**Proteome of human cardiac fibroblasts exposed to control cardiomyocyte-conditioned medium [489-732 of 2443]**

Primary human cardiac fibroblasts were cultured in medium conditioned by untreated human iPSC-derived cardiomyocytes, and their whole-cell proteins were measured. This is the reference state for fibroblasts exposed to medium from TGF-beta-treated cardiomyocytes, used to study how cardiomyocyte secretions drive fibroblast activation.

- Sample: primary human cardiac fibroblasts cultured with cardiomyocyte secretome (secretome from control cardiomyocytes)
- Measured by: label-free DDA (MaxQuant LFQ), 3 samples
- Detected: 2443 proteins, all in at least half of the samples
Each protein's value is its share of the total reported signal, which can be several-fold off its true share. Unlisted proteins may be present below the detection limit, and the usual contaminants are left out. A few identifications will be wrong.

rank	gene	accession	description	share (%)	detected_in
489	FH	P07954	Fumarate hydratase, mitochondrial	0.029	3/3
490	HARS1	P12081	Histidine--tRNA ligase, cytoplasmic	0.029	3/3
491	TARS1	P26639	Threonine--tRNA ligase 1, cytoplasmic	0.029	3/3
492	H2AC6/H2AC25/H2AC4	Q93077	Histone H2A type 1-C	0.029	3/3
493	RCN1	Q15293	Reticulocalbin-1	0.029	3/3
494	NANS	Q9NR45	N-acetylneuraminate-9-phosphate synthase	0.029	3/3
495	DDX3X	O00571	ATP-dependent RNA helicase DDX3X	0.029	3/3
496	SEC13	P55735	Protein SEC13 homolog	0.029	3/3
497	EIF3B	P55884	Eukaryotic translation initiation factor 3 subunit B	0.029	3/3
498	EIF3C/EIF3CL	Q99613	Eukaryotic translation initiation factor 3 subunit C	0.029	3/3
499	ANXA11	P50995	Annexin A11	0.029	3/3
500	QARS1	P47897	Glutamine--tRNA ligase	0.029	3/3
501	IMPDH2	P12268	Inosine-5'-monophosphate dehydrogenase 2	0.028	3/3
502	SET	Q01105	Protein SET	0.028	3/3
503	PSMB1	P20618	Proteasome subunit beta type-1	0.028	3/3
504	RPS15	P62841	Small ribosomal subunit protein uS19	0.028	3/3
505	ALDH9A1	P49189	4-trimethylaminobutyraldehyde dehydrogenase	0.028	3/3
506	IMMT	Q16891	MICOS complex subunit MIC60	0.028	3/3
507	CDV3	Q9UKY7	Protein CDV3 homolog	0.028	3/3
508	DDX1	Q92499	ATP-dependent RNA helicase DDX1	0.028	3/3
509	COL5A1	P20908	Collagen alpha-1(V) chain	0.028	3/3
510	FKBP9	O95302	Peptidyl-prolyl cis-trans isomerase FKBP9	0.028	3/3
511	RPL15	P61313	Large ribosomal subunit protein eL15	0.027	3/3
512	PA2G4	Q9UQ80	Proliferation-associated protein 2G4	0.027	3/3
513	PFKL	P17858	ATP-dependent 6-phosphofructokinase, liver type	0.027	3/3
514	CDC42	P60953	Cell division control protein 42 homolog	0.027	3/3
515	PSMC3	R4GNH3	26S proteasome regulatory subunit 6A	0.027	3/3
516	RPS12	P25398	Small ribosomal subunit protein eS12	0.027	3/3
517	PSMD12	O00232	26S proteasome non-ATPase regulatory subunit 12	0.027	3/3
518	LIMA1	Q9UHB6	LIM domain and actin-binding protein 1	0.027	3/3
519	PGM1	P36871	Phosphoglucomutase-1	0.027	3/3
520	ARPC3	O15145	Actin-related protein 2/3 complex subunit 3	0.027	3/3
521	ATP5F1C	P36542	ATP synthase F(1) complex subunit gamma, mitochondrial	0.027	3/3
522	TPM2	A7XZE4	Beta tropomyosin isoform	0.027	3/3
523	PGM3	O95394	Phosphoacetylglucosamine mutase	0.027	3/3
524	FKBP3	Q00688	Peptidyl-prolyl cis-trans isomerase FKBP3	0.027	3/3
525	TWF2	Q6IBS0	Twinfilin-2	0.027	3/3
526	RAB14	P61106	Ras-related protein Rab-14	0.026	3/3
527	STAT1	P42224	Signal transducer and activator of transcription 1-alpha/beta	0.026	3/3
528	PSMC1	P62191	26S proteasome regulatory subunit 4	0.026	3/3
529	GLG1	Q92896	Golgi apparatus protein 1	0.026	3/3
530	YWHAH	Q04917	14-3-3 protein eta	0.026	3/3
531	ARHGAP1	Q07960	Rho GTPase-activating protein 1	0.026	3/3
532	RPS27L	Q71UM5	Ribosomal protein eS27-like	0.026	3/3
533	RPS28	P62857	Small ribosomal subunit protein eS28	0.026	2/3
534	SURF4	O15260	Surfeit locus protein 4	0.026	3/3
535	ALDH1L2	Q3SY69	Mitochondrial 10-formyltetrahydrofolate dehydrogenase	0.026	3/3
536	MTHFD1	P11586	C-1-tetrahydrofolate synthase, cytoplasmic	0.025	3/3
537	CDC37	Q16543	Hsp90 co-chaperone Cdc37	0.025	3/3
538	LACTB	P83111	Serine beta-lactamase-like protein LACTB, mitochondrial	0.025	3/3
539	DNM1L	O00429	Dynamin-1-like protein	0.025	3/3
540	MAPRE1	Q15691	Microtubule-associated protein RP/EB family member 1	0.025	3/3
541	H2AZ2/H2AZ1	Q71UI9	Histone H2A.V	0.025	3/3
542	HNRNPR	O43390	Heterogeneous nuclear ribonucleoprotein R	0.025	3/3
543	MYL9	P24844	Myosin regulatory light polypeptide 9	0.025	3/3
544	PAFAH1B1	P43034	Platelet-activating factor acetylhydrolase IB subunit beta	0.025	3/3
545	PDLIM4	P50479	PDZ and LIM domain protein 4	0.025	3/3
546	STRAP	Q9Y3F4	Serine-threonine kinase receptor-associated protein	0.025	3/3
547	VPS35	Q96QK1	Vacuolar protein sorting-associated protein 35	0.025	3/3
548	MACF1	Q9UPN3	Microtubule-actin cross-linking factor 1, isoforms 1/2/3/4/5	0.025	3/3
549	KCTD12	Q96CX2	BTB/POZ domain-containing protein KCTD12	0.025	3/3
550	LMO7	E9PMS6	LIM domain only protein 7	0.025	3/3
551	LMNB1	P20700	Lamin-B1	0.025	3/3
552	MGST1	P10620	Microsomal glutathione S-transferase 1	0.024	3/3
553	PSMD7	P51665	26S proteasome non-ATPase regulatory subunit 7	0.024	3/3
554	NAMPT	P43490	Nicotinamide phosphoribosyltransferase	0.024	3/3
555	ERP29	P30040	Endoplasmic reticulum resident protein 29	0.024	3/3
556	PAICS	P22234	Bifunctional phosphoribosylaminoimidazole carboxylase/phosphoribosylaminoimidazole succinocarboxamide synthetase	0.024	3/3
557	ETFA	P13804	Electron transfer flavoprotein subunit alpha, mitochondrial	0.024	3/3
558	DECR1	Q16698	2,4-dienoyl-CoA reductase [(3E)-enoyl-CoA-producing], mitochondrial	0.024	3/3
559	PRDX3	P30048	Thioredoxin-dependent peroxide reductase, mitochondrial	0.024	3/3
560	STOM	P27105	Stomatin	0.024	3/3
561	ATP5PB	P24539	ATP synthase peripheral stalk subunit b, mitochondrial	0.024	3/3
562	ECHS1	P30084	Enoyl-CoA hydratase, mitochondrial	0.024	3/3
563	KARS1	Q15046	Lysine--tRNA ligase	0.024	3/3
564	DNM2	P50570	Dynamin-2	0.024	3/3
565	GLB1	P16278	Beta-galactosidase	0.024	3/3
566	ACO2	Q99798	Aconitate hydratase, mitochondrial	0.024	3/3
567	S100A4	P26447	Protein S100-A4	0.024	3/3
568	TNKS1BP1	Q9C0C2	182 kDa tankyrase-1-binding protein	0.024	3/3
569	RPS23	P62266	Small ribosomal subunit protein uS12	0.024	3/3
570	HSD17B10	Q99714	3-hydroxyacyl-CoA dehydrogenase type-2	0.024	3/3
571	ADD1	P35611	Alpha-adducin	0.024	3/3
572	EDIL3	O43854	EGF-like repeat and discoidin I-like domain-containing protein 3	0.024	3/3
573	GBA1	P04062	Lysosomal acid glucosylceramidase	0.023	3/3
574	RBMX	P38159	RNA-binding motif protein, X chromosome	0.023	3/3
575	ASAH1	Q13510	Acid ceramidase	0.023	3/3
576	ARPC5	O15511	Actin-related protein 2/3 complex subunit 5	0.023	3/3
577	ACAA2	P42765	3-ketoacyl-CoA thiolase, mitochondrial	0.023	3/3
578	RPL26L1/RPL26	Q9UNX3	Ribosomal protein uL24-like	0.023	3/3
579	PSMA4	P25789	Proteasome subunit alpha type-4	0.023	3/3
580	SEC24D	O94855	Protein transport protein Sec24D	0.023	3/3
581	DYNC1I2	Q13409	Cytoplasmic dynein 1 intermediate chain 2	0.023	3/3
582	RPL35	P42766	Large ribosomal subunit protein uL29	0.023	3/3
583	COL12A1	Q99715	Collagen alpha-1(XII) chain	0.023	3/3
584	HLA-A	P04439	HLA class I histocompatibility antigen, A alpha chain	0.023	3/3
585	NACA	Q13765	Nascent polypeptide-associated complex subunit alpha	0.023	3/3
586	CTSZ	Q9UBR2	Cathepsin Z	0.023	3/3
587	RRAS	P10301	Ras-related protein R-Ras	0.023	3/3
588	PARVA	Q9NVD7	Alpha-parvin	0.023	3/3
589	SRSF3	P84103	Serine/arginine-rich splicing factor 3	0.023	3/3
590	TMED7	Q9Y3B3	Transmembrane emp24 domain-containing protein 7	0.023	3/3
591	PML	P29590	Protein PML	0.022	3/3
592	SCFD1	Q8WVM8	Sec1 family domain-containing protein 1	0.022	3/3
593	OAT	P04181	Ornithine aminotransferase, mitochondrial	0.022	3/3
594	XPNPEP1	Q9NQW7	Xaa-Pro aminopeptidase 1	0.022	3/3
595	RPL35A	P18077	Large ribosomal subunit protein eL33	0.022	3/3
596	XPO1	O14980	Exportin-1	0.022	3/3
597	FBLN2	P98095	Fibulin-2	0.022	3/3
598	GNB2	P62879	Guanine nucleotide-binding protein G(I)/G(S)/G(T) subunit beta-2	0.022	3/3
599	RAB1B/RAB1C	Q9H0U4	Ras-related protein Rab-1B	0.022	3/3
600	CTSA	P10619	Lysosomal protective protein	0.022	3/3
601	ERP44	Q9BS26	Endoplasmic reticulum resident protein 44	0.022	3/3
602	CMPK1	P30085	UMP-CMP kinase	0.022	3/3
603	CTSC	P53634	Dipeptidyl peptidase 1	0.022	3/3
604	DLST	P36957	Dihydrolipoyllysine-residue succinyltransferase component of 2-oxoglutarate dehydrogenase complex, mitochondrial	0.022	3/3
605	UQCRC2	P22695	Cytochrome b-c1 complex subunit 2, mitochondrial	0.022	3/3
606	AP2M1	Q96CW1	AP-2 complex subunit mu	0.022	3/3
607	PSMB5	P28074	Proteasome subunit beta type-5	0.022	3/3
608	ST13/ST13P5/ST13P4	P50502	Hsc70-interacting protein	0.022	3/3
609	UBE2L3	P68036	Ubiquitin-conjugating enzyme E2 L3	0.022	3/3
610	SRM	P19623	Spermidine synthase	0.022	3/3
611	SNRPD3	P62318	Small nuclear ribonucleoprotein Sm D3	0.022	3/3
612	GLRX3	O76003	Glutaredoxin-3	0.022	3/3
613	TMED9	Q9BVK6	Transmembrane emp24 domain-containing protein 9	0.022	3/3
614	RUVBL1	Q9Y265	RuvB-like 1	0.021	3/3
615	APMAP	Q9HDC9	Adipocyte plasma membrane-associated protein	0.021	3/3
616	CAPNS1	P04632	Calpain small subunit 1	0.021	3/3
617	MAPK1	P28482	Mitogen-activated protein kinase 1	0.021	3/3
618	STT3A	P46977	Dolichyl-diphosphooligosaccharide--protein glycosyltransferase subunit STT3A	0.021	3/3
619	UBAP2L	Q14157	Ubiquitin-associated protein 2-like	0.021	3/3
620	ARL6IP5	O75915	PRA1 family protein 3	0.021	3/3
621	HINT1	P49773	Adenosine 5'-monophosphoramidase HINT1	0.021	3/3
622	USP14	P54578	Ubiquitin carboxyl-terminal hydrolase 14	0.021	3/3
623	ACOT7	O00154	Cytosolic acyl coenzyme A thioester hydrolase	0.021	3/3
624	MRC2	Q9UBG0	C-type mannose receptor 2	0.021	3/3
625	MARS1	P56192	Methionine--tRNA ligase, cytoplasmic	0.021	3/3
626	IKBIP	Q70UQ0	Inhibitor of nuclear factor kappa-B kinase-interacting protein	0.021	3/3
627	SF3B3	Q15393	Splicing factor 3B subunit 3	0.021	3/3
628	EIF3L	Q9Y262	Eukaryotic translation initiation factor 3 subunit L	0.021	3/3
629	EEA1	Q15075	Early endosome antigen 1	0.021	3/3
630	IGFBP7	Q16270	Insulin-like growth factor-binding protein 7	0.021	3/3
631	UAP1	Q16222	UDP-N-acetylhexosamine pyrophosphorylase	0.021	3/3
632	TNS1	Q9HBL0	Tensin-1	0.021	3/3
633	MANF	P55145	Mesencephalic astrocyte-derived neurotrophic factor	0.021	3/3
634	RPLP2	P05387	Large ribosomal subunit protein P2	0.021	3/3
635	HNRNPUL2	Q1KMD3	Heterogeneous nuclear ribonucleoprotein U-like protein 2	0.02	3/3
636	ADD3	Q9UEY8	Gamma-adducin	0.02	3/3
637	RUVBL2	Q9Y230	RuvB-like 2	0.02	3/3
638	UQCRC1	P31930	Cytochrome b-c1 complex subunit 1, mitochondrial	0.02	3/3
639	GRHPR	Q9UBQ7	Glyoxylate reductase/hydroxypyruvate reductase	0.02	3/3
640	PABPC4	Q13310	Polyadenylate-binding protein 4	0.02	3/3
641	SQOR	Q9Y6N5	Sulfide:quinone oxidoreductase, mitochondrial	0.02	3/3
642	FDPS	P14324	Farnesyl pyrophosphate synthase	0.02	3/3
643	ITGB5	P18084	Integrin beta-5	0.02	3/3
644	ARL8B	Q9NVJ2	ADP-ribosylation factor-like protein 8B	0.02	3/3
645	NAGK	Q9UJ70	N-acetyl-D-glucosamine kinase	0.02	3/3
646	CTPS1	P17812	CTP synthase 1	0.02	3/3
647	NES	P48681	Nestin	0.02	3/3
648	SSR1	P43307	Translocon-associated protein subunit alpha	0.02	3/3
649	EIF3D	O15371	Eukaryotic translation initiation factor 3 subunit D	0.02	3/3
650	EIF4H	Q15056	Eukaryotic translation initiation factor 4H	0.02	3/3
651	G3BP1	Q13283	Ras GTPase-activating protein-binding protein 1	0.02	3/3
652	NID2	Q14112	Nidogen-2	0.02	3/3
653	COMT	P21964	Catechol O-methyltransferase	0.02	3/3
654	FUS	P35637	RNA-binding protein FUS	0.019	3/3
655	PSMB4	P28070	Proteasome subunit beta type-4	0.019	3/3
656	ACAT1	P24752	Acetyl-CoA acetyltransferase, mitochondrial	0.019	3/3
657	CRTAP	O75718	Cartilage-associated protein	0.019	3/3
658	VDAC3	Q9Y277	Non-selective voltage-gated ion channel VDAC3	0.019	3/3
659	SFXN3	Q9BWM7	Sideroflexin-3	0.019	3/3
660	SCP2	P22307	Sterol carrier protein 2	0.019	3/3
661	GDI1	P31150	Rab GDP dissociation inhibitor alpha	0.019	3/3
662	FLOT1	O75955	Flotillin-1	0.019	3/3
663	CAD	P27708	Multifunctional protein CAD	0.019	3/3
664	TGFBI	Q15582	Transforming growth factor-beta-induced protein ig-h3	0.019	3/3
665	DPP3	Q9NY33	Dipeptidyl peptidase 3	0.019	3/3
666	TMED2	Q15363	Transmembrane emp24 domain-containing protein 2	0.019	3/3
667	PSMD4	P55036	26S proteasome non-ATPase regulatory subunit 4	0.019	3/3
668	SNRPD1	P62314	Small nuclear ribonucleoprotein Sm D1	0.019	3/3
669	SORBS2	O94875	Sorbin and SH3 domain-containing protein 2	0.019	3/3
670	SSB	P05455	Lupus La protein	0.019	3/3
671	APEX1	P27695	DNA repair nuclease/redox regulator APEX1	0.019	3/3
672	AKAP12	Q02952	A-kinase anchor protein 12	0.019	3/3
673	EIF3I	Q13347	Eukaryotic translation initiation factor 3 subunit I	0.019	3/3
674	LSS	P48449	Lanosterol synthase	0.019	3/3
675	STAT3	P40763	Signal transducer and activator of transcription 3	0.019	3/3
676	APRT	P07741	Adenine phosphoribosyltransferase	0.019	3/3
677	GLS	O94925	Glutaminase kidney isoform, mitochondrial	0.019	3/3
678	KHSRP	Q92945	Far upstream element-binding protein 2	0.019	3/3
679	FHL1	Q13642	Four and a half LIM domains protein 1	0.019	3/3
680	PHPT1	Q9NRX4	14 kDa phosphohistidine phosphatase	0.019	3/3
681	PPL	O60437	Periplakin	0.019	3/3
682	TMOD3	Q9NYL9	Tropomodulin-3	0.019	3/3
683	PXDN	Q92626	Peroxidasin homolog	0.019	3/3
684	SSBP1	Q04837	Single-stranded DNA-binding protein, mitochondrial	0.019	3/3
685	PALM2AKAP2	Q9Y2D5	PALM2-AKAP2 fusion protein	0.018	3/3
686	SNRNP200	O75643	U5 small nuclear ribonucleoprotein 200 kDa helicase	0.018	3/3
687	SLC25A24	Q6NUK1	Mitochondrial adenyl nucleotide antiporter SLC25A24	0.018	3/3
688	ETFB	P38117	Electron transfer flavoprotein subunit beta	0.018	3/3
689	PSMD13	Q9UNM6	26S proteasome non-ATPase regulatory subunit 13	0.018	3/3
690	TES	Q9UGI8	Testin	0.018	3/3
691	CACYBP	Q9HB71	Calcyclin-binding protein	0.018	3/3
692	PSMD14	O00487	26S proteasome non-ATPase regulatory subunit 14	0.018	3/3
693	CTNNB1	P35222	Catenin beta-1	0.018	3/3
694	AIMP1	Q12904	Aminoacyl tRNA synthase complex-interacting multifunctional protein 1	0.018	3/3
695	SNX6	Q9UNH7	Sorting nexin-6	0.018	3/3
696	CAPRIN1	Q14444	Caprin-1	0.018	3/3
697	TFRC	P02786	Transferrin receptor protein 1	0.018	3/3
698	PSMA3	P25788	Proteasome subunit alpha type-3	0.018	3/3
699	MT-CO2	P00403	Cytochrome c oxidase subunit 2	0.018	3/3
700	IPO7	O95373	Importin-7	0.018	3/3
701	HUWE1	Q7Z6Z7	E3 ubiquitin-protein ligase HUWE1	0.017	3/3
702	SERBP1	Q8NC51	SERPINE1 mRNA-binding protein 1	0.017	3/3
703	CNDP2	Q96KP4	Cytosolic non-specific dipeptidase	0.017	3/3
704	SF3B2	Q13435	Splicing factor 3B subunit 2	0.017	3/3
705	PSMB3	P49720	Proteasome subunit beta type-3	0.017	3/3
706	CORO1B	Q9BR76	Coronin-1B	0.017	3/3
707	COX4I1	P13073	Cytochrome c oxidase subunit 4 isoform 1, mitochondrial	0.017	3/3
708	RPL19	P84098	Large ribosomal subunit protein eL19	0.017	3/3
709	BTF3	P20290	Transcription factor BTF3	0.017	3/3
710	PLOD3	O60568	Multifunctional procollagen lysine hydroxylase and glycosyltransferase LH3	0.017	3/3
711	RPL28	P46779	Large ribosomal subunit protein eL28	0.017	3/3
712	GPX1	P07203	Glutathione peroxidase 1	0.017	3/3
713	CAST	A0A0C4DGB5	Calpain inhibitor	0.017	3/3
714	MYADM	Q96S97	Myeloid-associated differentiation marker	0.017	3/3
715	GALNT2	Q10471	Polypeptide N-acetylgalactosaminyltransferase 2	0.017	3/3
716	PRPF8	Q6P2Q9	Pre-mRNA-processing-splicing factor 8	0.017	3/3
717	DBNL	Q9UJU6	Drebrin-like protein	0.017	3/3
718	OXCT1	P55809	Succinyl-CoA:3-ketoacid coenzyme A transferase 1, mitochondrial	0.017	3/3
719	VASP	P50552	Vasodilator-stimulated phosphoprotein	0.017	3/3
720	GNPDA1	P46926	Glucosamine-6-phosphate deaminase 1	0.017	3/3
721	PCMT1	P22061	Protein-L-isoaspartate(D-aspartate) O-methyltransferase	0.017	3/3
722	FUBP1	Q96AE4	Far upstream element-binding protein 1	0.017	3/3
723	HNRNPAB	Q99729	Heterogeneous nuclear ribonucleoprotein A/B	0.017	3/3
724	SF3B1	O75533	Splicing factor 3B subunit 1	0.017	3/3
725	RSU1	Q15404	Ras suppressor protein 1	0.017	3/3
726	VAMP3	Q15836	Vesicle-associated membrane protein 3	0.017	3/3
727	BGN	P21810	Biglycan	0.017	3/3
728	OGDH	Q02218	2-oxoglutarate dehydrogenase complex component E1	0.017	3/3
729	HNRNPDL	O14979	Heterogeneous nuclear ribonucleoprotein D-like	0.017	3/3
730	NDUFS1	P28331	NADH-ubiquinone oxidoreductase 75 kDa subunit, mitochondrial	0.017	3/3
731	SRSF1	Q07955	Serine/arginine-rich splicing factor 1	0.016	3/3
732	FBL	P22087	rRNA 2'-O-methyltransferase fibrillarin	0.016	3/3